**ARHGEF2 (Rho/Rac guanine nucleotide exchange factor (GEF) 2) in Equus caballus**

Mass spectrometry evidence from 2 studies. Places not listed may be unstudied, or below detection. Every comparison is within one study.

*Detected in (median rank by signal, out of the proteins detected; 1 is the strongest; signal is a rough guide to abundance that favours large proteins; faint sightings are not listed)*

- myofibroblasts; #1100 of 3200 (1 study)
- right atrium; #3100 of 4800 (1 study)
- right ventricle; #3100 of 4600 (1 study)
- left atrium; #3100 of 4500 (1 study)